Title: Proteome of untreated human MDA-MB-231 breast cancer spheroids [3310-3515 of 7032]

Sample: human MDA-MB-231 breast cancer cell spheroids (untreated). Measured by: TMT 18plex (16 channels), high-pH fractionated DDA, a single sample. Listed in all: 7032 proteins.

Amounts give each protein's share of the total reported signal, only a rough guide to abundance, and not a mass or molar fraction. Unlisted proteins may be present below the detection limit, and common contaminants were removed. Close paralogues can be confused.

Pleckstrin homology domain-containing family A member 2 (PLEKHA2) [Q9HB19]: 39 ppm; Optic atrophy 3 protein (OPA3) [Q9H6K4]: 39 ppm; [Pyruvate dehydrogenase (acetyl-transferring)] kinase isozyme 3, mitochondrial (PDK3) [Q15120]: 39 ppm; Electrogenic aspartate/glutamate antiporter SLC25A12, mitochondrial (SLC25A12) [O75746]: 39 ppm; Protein canopy homolog 2 (CNPY2) [Q9Y2B0]: 39 ppm; ARF GTPase-activating protein GIT1 (GIT1) [Q9Y2X7]: 39 ppm; Glutaryl-CoA dehydrogenase, mitochondrial (GCDH) [Q92947]: 39 ppm; Ribosomal protein S6 kinase alpha-1 (RPS6KA1) [Q15418]: 39 ppm; Serine/threonine-protein phosphatase 4 catalytic subunit (PPP4C) [P60510]: 39 ppm; V-type proton ATPase subunit H (ATP6V1H) [Q9UI12]: 39 ppm; WD repeat and FYVE domain-containing protein 1 (WDFY1) [Q8IWB7]: 39 ppm; Probable phospholipid-transporting ATPase IIA (ATP9A) [O75110]: 39 ppm; Nuclear receptor corepressor 2 (NCOR2) [Q9Y618]: 39 ppm; Myocardin-related transcription factor B (MRTFB) [Q9ULH7]: 38 ppm; Integrator complex subunit 3 (INTS3) [Q68E01]: 38 ppm; THO complex subunit 6 (THOC6) [Q86W42]: 38 ppm; CKLF-like MARVEL transmembrane domain-containing protein 6 (CMTM6) [Q9NX76]: 38 ppm; Zinc finger FYVE domain-containing protein 16 (ZFYVE16) [Q7Z3T8]: 38 ppm; Small ribosomal subunit protein uS2m (MRPS2) [Q9Y399]: 38 ppm; Regulatory-associated protein of mTOR (RPTOR) [Q8N122]: 38 ppm; Ubiquitin-like-conjugating enzyme ATG3 (ATG3) [Q9NT62]: 38 ppm; Golgi apparatus membrane protein TVP23 homolog C (TVP23C) [Q96ET8]: 38 ppm.
Phosducin-like protein 3 (PDCL3) [Q9H2J4]: 38 ppm; Myelin protein zero-like protein 1 (MPZL1) [O95297]: 38 ppm; Arf-GAP domain and FG repeat-containing protein 2 (AGFG2) [O95081]: 38 ppm; Elongin-C (ELOC) [Q15369]: 38 ppm; Alpha-1,3-mannosyl-glycoprotein 2-beta-N-acetylglucosaminyltransferase (MGAT1) [P26572]: 38 ppm; Pre-mRNA-processing factor 17 (CDC40) [O60508]: 38 ppm; Methylglutaconyl-CoA hydratase, mitochondrial (AUH) [Q13825]: 38 ppm; E3 ubiquitin-protein ligase UBR1 (UBR1) [Q8IWV7]: 38 ppm; Transcription factor BTF3 homolog 4 (BTF3L4) [Q96K17]: 38 ppm; E3 ubiquitin-protein ligase SMURF2 (SMURF2) [Q9HAU4]: 38 ppm; Mitochondrial fission 1 protein (FIS1) [Q9Y3D6]: 38 ppm; Centromere-associated protein E (CENPE) [Q02224]: 38 ppm; Single-pass membrane and coiled-coil domain-containing protein 4 (SMCO4) [Q9NRQ5]: 38 ppm; Serine incorporator 3 (SERINC3) [Q13530]: 38 ppm; Rab GTPase-binding effector protein 2 (RABEP2) [Q9H5N1]: 38 ppm; Ubiquitin carboxyl-terminal hydrolase 19 (USP19) [O94966]: 38 ppm; Sortilin (SORT1) [Q99523]: 38 ppm; Nuclear inhibitor of protein phosphatase 1 (PPP1R8) [Q12972]: 38 ppm; Surfeit locus protein 1 (SURF1) [Q15526]: 38 ppm; Vam6/Vps39-like protein (VPS39) [Q96JC1]: 38 ppm; Protein misato homolog 1 (MSTO1) [Q9BUK6]: 38 ppm; E3 ubiquitin-protein ligase RNF113A (RNF113A) [O15541]: 38 ppm.
Bridging integrator 3 (BIN3) [Q9NQY0]: 38 ppm; Large ribosomal subunit protein mL46 (MRPL46) [Q9H2W6]: 38 ppm; Cytochrome b5 type B (CYB5B) [O43169]: 38 ppm; Peptidyl-prolyl cis-trans isomerase-like 1 (PPIL1) [Q9Y3C6]: 38 ppm; Large ribosomal subunit protein bL20m (MRPL20) [Q9BYC9]: 38 ppm; Threonine synthase-like 1 (THNSL1) [Q8IYQ7]: 38 ppm; Basal cell adhesion molecule (BCAM) [P50895]: 37 ppm; Nuclear factor 1 C-type (NFIC) [P08651]: 37 ppm; DNA repair protein XRCC4 (XRCC4) [Q13426]: 37 ppm; Septin-10 (SEPTIN10) [Q9P0V9]: 37 ppm; Small nuclear ribonucleoprotein Sm D3 (SNRPD3) [P62318]: 37 ppm; Ankyrin repeat domain-containing protein 50 (ANKRD50) [Q9ULJ7]: 37 ppm; AP-3 complex subunit sigma-1 (AP3S1) [Q92572]: 37 ppm; Zinc transporter ZIP6 (SLC39A6) [Q13433]: 37 ppm; Large ribosomal subunit protein eL22 (RPL22) [P35268]: 37 ppm; Glutaminyl-peptide cyclotransferase-like protein (QPCTL) [Q9NXS2]: 37 ppm; Conserved oligomeric Golgi complex subunit 7 (COG7) [P83436]: 37 ppm; Quinone oxidoreductase-like protein 1 (CRYZL1) [O95825]: 37 ppm; Ras-related protein Rap-1A (RAP1A) [P62834]: 37 ppm; (Bos taurus) similar to endopin 2B (REFSEQ:XP_001252647): 37 ppm; Splicing factor C9orf78 (C9orf78) [Q9NZ63]: 37 ppm; Putative divalent cation/proton antiporter TMEM165 (TMEM165) [Q9HC07]: 37 ppm.
Diphosphomevalonate decarboxylase (MVD) [P53602]: 37 ppm; Nucleolar and spindle-associated protein 1 (NUSAP1) [Q9BXS6]: 37 ppm; Disintegrin and metalloproteinase domain-containing protein 15 (ADAM15) [Q13444]: 37 ppm; Trophoblast glycoprotein (TPBG) [Q13641]: 37 ppm; Interferon regulatory factor 2-binding protein 2 (IRF2BP2) [Q7Z5L9]: 37 ppm; E3 ubiquitin-protein ligase Itchy homolog (ITCH) [Q96J02]: 37 ppm; Synergin gamma (SYNRG) [Q9UMZ2]: 37 ppm; Ectopic P granules protein 5 homolog (EPG5) [Q9HCE0]: 37 ppm; Nuclear envelope pore membrane protein POM 121C (POM121C) [A8CG34]: 37 ppm; Cyclin-dependent kinase 2 (CDK2) [P24941]: 37 ppm; Nucleoredoxin (NXN) [Q6DKJ4]: 37 ppm; Sodium/myo-inositol cotransporter (SLC5A3) [P53794]: 37 ppm; Large ribosomal subunit protein mL48 (MRPL48) [Q96GC5]: 37 ppm; NACHT, LRR and PYD domains-containing protein 2 (NLRP2) [Q9NX02]: 37 ppm; Programmed cell death protein 6 (PDCD6) [O75340]: 37 ppm; ATP-binding cassette sub-family B member 10, mitochondrial (ABCB10) [Q9NRK6]: 37 ppm; Normal mucosa of esophagus-specific gene 1 protein (NMES1) [Q9C002]: 37 ppm; Protein strawberry notch homolog 1 (SBNO1) [A3KN83]: 37 ppm; OTU domain-containing protein 7B (OTUD7B) [Q6GQQ9]: 37 ppm; Protein phosphatase 1B (PPM1B) [O75688]: 36 ppm; Ubiquilin-4 (UBQLN4) [Q9NRR5]: 36 ppm; Large ribosomal subunit protein mL53 (MRPL53) [Q96EL3]: 36 ppm.
EKC/KEOPS complex subunit TPRKB (TPRKB) [Q9Y3C4]: 36 ppm; Transcription factor SOX-9 (SOX9) [P48436]: 36 ppm; (3R)-3-hydroxyacyl-CoA dehydrogenase (HSD17B8) [Q92506]: 36 ppm; Hamartin (TSC1) [Q92574]: 36 ppm; Peptidyl-prolyl cis-trans isomerase E (PPIE) [Q9UNP9]: 36 ppm; DCN1-like protein 1 (DCUN1D1) [Q96GG9]: 36 ppm; COP9 signalosome complex subunit 8 (COPS8) [Q99627]: 36 ppm; Protoporphyrinogen oxidase (PPOX) [P50336]: 36 ppm; Pleckstrin homology-like domain family A member 1 (PHLDA1) [Q8WV24]: 36 ppm; Sodium bicarbonate cotransporter 3 (SLC4A7) [Q9Y6M7]: 36 ppm; Prefoldin subunit 1 (PFDN1) [O60925]: 36 ppm; Fibronectin type III domain-containing protein 3B (FNDC3B) [Q53EP0]: 36 ppm; Menin (MEN1) [O00255]: 36 ppm; Rapamycin-insensitive companion of mTOR (RICTOR) [Q6R327]: 36 ppm; Cyclic GMP-AMP synthase (CGAS) [Q8N884]: 36 ppm; Serine/threonine-protein kinase 11-interacting protein (STK11IP) [Q8N1F8]: 36 ppm; Spindlin-1 (SPIN1) [Q9Y657]: 36 ppm; Serine protease HTRA2, mitochondrial (HTRA2) [O43464]: 36 ppm; DNA-directed RNA polymerase II subunit RPB3 (POLR2C) [P19387]: 36 ppm; Synaptojanin-2-binding protein (SYNJ2BP) [P57105]: 36 ppm; Actin filament-associated protein 1-like 2 (AFAP1L2) [Q8N4X5]: 36 ppm; Endoplasmic reticulum lectin 1 (ERLEC1) [Q96DZ1]: 36 ppm.
Alpha-galactosidase A (GLA) [P06280]: 36 ppm; Glutathione peroxidase 1 (GPX1) [P07203]: 36 ppm; RNA demethylase ALKBH5 (ALKBH5) [Q6P6C2]: 36 ppm; Calcium-regulated heat-stable protein 1 (CARHSP1) [Q9Y2V2]: 36 ppm; AT-rich interactive domain-containing protein 2 (ARID2) [Q68CP9]: 36 ppm; Protein S100-A8 (S100A8) [P05109]: 36 ppm; Protein farnesyltransferase subunit beta (FNTB) [P49356]: 36 ppm; Solute carrier family 35 member E1 (SLC35E1) [Q96K37]: 36 ppm; Probable ATP-dependent RNA helicase DDX52 (DDX52) [Q9Y2R4]: 36 ppm; Ribosomal RNA-processing protein 7 homolog A (RRP7A) [Q9Y3A4]: 36 ppm; Protein S100-A16 (S100A16) [Q96FQ6]: 36 ppm; Casein kinase I isoform delta (CSNK1D) [P48730]: 36 ppm; TNF receptor-associated factor 2 (TRAF2) [Q12933]: 36 ppm; RanBP-type and C3HC4-type zinc finger-containing protein 1 (RBCK1) [Q9BYM8]: 36 ppm; PRKC apoptosis WT1 regulator protein (PAWR) [Q96IZ0]: 36 ppm; Zinc finger protein 830 (ZNF830) [Q96NB3]: 36 ppm; Melanophilin (MLPH) [Q9BV36]: 36 ppm; 3'-5' RNA helicase YTHDC2 (YTHDC2) [Q9H6S0]: 36 ppm; Metal transporter CNNM3 (CNNM3) [Q8NE01]: 36 ppm; Disintegrin and metalloproteinase domain-containing protein 17 (ADAM17) [P78536]: 35 ppm; Cytochrome b5 (CYB5A) [P00167]: 35 ppm; Cyclin-dependent kinase 16 (CDK16) [Q00536]: 35 ppm.
General transcription factor 3C polypeptide 2 (GTF3C2) [Q8WUA4]: 35 ppm; Aldo-keto reductase family 1 member C2 (AKR1C2) [P52895]: 35 ppm; DCN1-like protein 5 (DCUN1D5) [Q9BTE7]: 35 ppm; DNA-directed RNA polymerase II subunit RPB7 (POLR2G) [P62487]: 35 ppm; Krueppel-like factor 8 (KLF8) [O95600]: 35 ppm; Presenilin-1 (PSEN1) [P49768]: 35 ppm; HLA class I histocompatibility antigen, alpha chain E (HLA-E) [P13747]: 35 ppm; Glutamine--fructose-6-phosphate aminotransferase [isomerizing] 2 (GFPT2) [O94808]: 35 ppm; TSC22 domain family protein 4 (TSC22D4) [Q9Y3Q8]: 35 ppm; Small G protein signaling modulator 3 (SGSM3) [Q96HU1]: 35 ppm; DNA-directed RNA polymerase III subunit RPC1 (POLR3A) [O14802]: 35 ppm; Polycomb complex protein BMI-1 (BMI1) [P35226]: 35 ppm; BH3-interacting domain death agonist (BID) [P55957]: 35 ppm; Hepatoma-derived growth factor-related protein 3 (HDGFL3) [Q9Y3E1]: 35 ppm; Kinesin-like protein KIFC1 (KIFC1) [Q9BW19]: 35 ppm; Collagen alpha-2(VI) chain (COL6A2) [P12110]: 35 ppm; Peptide-N(4)-(N-acetyl-beta-glucosaminyl)asparagine amidase (NGLY1) [Q96IV0]: 35 ppm; TOM1-like protein 2 (TOM1L2) [Q6ZVM7]: 35 ppm; SHC-transforming protein 1 (SHC1) [P29353]: 35 ppm; BLOC-2 complex member HPS6 (HPS6) [Q86YV9]: 35 ppm; Large ribosomal subunit protein uL24m (MRPL24) [Q96A35]: 35 ppm; HLA class II histocompatibility antigen, DP beta 1 chain (HLA-DPB1) [P04440]: 35 ppm.
Vacuolar protein sorting-associated protein 41 homolog (VPS41) [P49754]: 35 ppm; Small ribosomal subunit protein uS10m (MRPS10) [P82664]: 35 ppm; WD repeat-containing protein 87 (WDR87) [Q6ZQQ6]: 35 ppm; NADH dehydrogenase [ubiquinone] 1 beta subcomplex subunit 4 (NDUFB4) [O95168]: 35 ppm; Tetratricopeptide repeat protein 19, mitochondrial (TTC19) [Q6DKK2]: 35 ppm; Syndecan-2 (SDC2) [P34741]: 35 ppm; Uracil-DNA glycosylase (UNG) [P13051]: 35 ppm; Sentrin-specific protease 3 (SENP3) [Q9H4L4]: 35 ppm; Ferrochelatase, mitochondrial (FECH) [P22830]: 35 ppm; Ubiquitin carboxyl-terminal hydrolase 4 (USP4) [Q13107]: 35 ppm; V-type proton ATPase subunit S1 (ATP6AP1) [Q15904]: 34 ppm; Prenylated Rab acceptor protein 1 (RABAC1) [Q9UI14]: 34 ppm; Bcl-2-like protein 13 (BCL2L13) [Q9BXK5]: 34 ppm; RNA-binding protein 42 (RBM42) [Q9BTD8]: 34 ppm; Ras-related protein Rab-43 (RAB43) [Q86YS6]: 34 ppm; Protein TANC1 (TANC1) [Q9C0D5]: 34 ppm; General transcription and DNA repair factor IIH helicase/translocase subunit XPB (ERCC3) [P19447]: 34 ppm; Condensin-2 complex subunit G2 (NCAPG2) [Q86XI2]: 34 ppm; Trafficking protein particle complex subunit 11 (TRAPPC11) [Q7Z392]: 34 ppm; Geranylgeranyl transferase type-1 subunit beta (PGGT1B) [P53609]: 34 ppm; Histone acetyltransferase KAT7 (KAT7) [O95251]: 34 ppm; Cytospin-A (SPECC1L) [Q69YQ0]: 34 ppm.
Retrotransposon-derived protein PEG10 (PEG10) [Q86TG7]: 34 ppm; Nucleoporin NUP35 (NUP35) [Q8NFH5]: 34 ppm; Acyl carrier protein, mitochondrial (NDUFAB1) [O14561]: 34 ppm; Mitochondrial transcription rescue factor 1 (MTRES1) [Q9P0P8]: 34 ppm; Apoptotic protease-activating factor 1 (APAF1) [O14727]: 34 ppm; Multifunctional methyltransferase subunit TRM112-like protein (TRMT112) [Q9UI30]: 34 ppm; Hydroxymethylglutaryl-CoA synthase, cytoplasmic (HMGCS1) [Q01581]: 34 ppm; Adenosine 3'-phospho 5'-phosphosulfate transporter 1 (SLC35B2) [Q8TB61]: 34 ppm; TATA-binding protein-associated factor 172 (BTAF1) [O14981]: 34 ppm; CGG triplet repeat-binding protein 1 (CGGBP1) [Q9UFW8]: 34 ppm; Pre-mRNA-splicing factor SPF27 (BCAS2) [O75934]: 34 ppm; Phosphoribosyl pyrophosphate synthase-associated protein 1 (PRPSAP1) [Q14558]: 34 ppm; (Bos taurus) similar to Pregnancy zone protein, partial (ENSEMBL:ENSBTAP00000037665): 34 ppm; Ribosomal RNA-processing protein 8 (RRP8) [O43159]: 34 ppm; Inositol-3-phosphate synthase 1 (ISYNA1) [Q9NPH2]: 34 ppm; tRNA (guanine(37)-N(1))-methyltransferase (TRMT5) [Q32P41]: 34 ppm; Actin filament-associated protein 1 (AFAP1) [Q8N556]: 34 ppm; E3 ubiquitin-protein ligase Midline-1 (MID1) [O15344]: 34 ppm; DNA mismatch repair protein Msh3 (MSH3) [P20585]: 34 ppm; Chromosome alignment-maintaining phosphoprotein 1 (CHAMP1) [Q96JM3]: 34 ppm; Breakpoint cluster region protein (BCR) [P11274]: 34 ppm; Transforming growth factor beta-1-induced transcript 1 protein (TGFB1I1) [O43294]: 34 ppm.
Retrotransposon Gag-like protein 8B (RTL8B) [Q17RB0]: 34 ppm; Sigma intracellular receptor 2 (TMEM97) [Q5BJF2]: 34 ppm; Partitioning defective 3 homolog (PARD3) [Q8TEW0]: 34 ppm; Y-box-binding protein 3 (YBX3) [P16989]: 34 ppm; Protein-lysine N-trimethyltransferase SMYD5 (SMYD5) [Q6GMV2]: 34 ppm; EKC/KEOPS complex subunit TP53RK (TP53RK) [Q96S44]: 34 ppm; Di-N-acetylchitobiase (CTBS) [Q01459]: 34 ppm; Microtubule-associated protein 1 light chain 3 alpha (MAP1LC3A) [Q9H492]: 34 ppm.